== GCN1 (Gcn1p) in Candida albicans ==

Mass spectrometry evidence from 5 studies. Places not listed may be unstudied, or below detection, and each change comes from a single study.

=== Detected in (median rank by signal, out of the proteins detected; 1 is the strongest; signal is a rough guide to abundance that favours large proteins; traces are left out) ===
* cultured cells: no. 440 of 3600 (3 studies, 410 to 550)
* bone marrow-derived macrophages (Mus musculus with Candida albicans): no. 2000 of 9300 (1 study)

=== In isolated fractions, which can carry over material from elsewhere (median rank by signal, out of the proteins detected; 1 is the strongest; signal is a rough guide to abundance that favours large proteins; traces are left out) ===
* cultured cells, mitochondria: no. 200 of 2000 (1 study)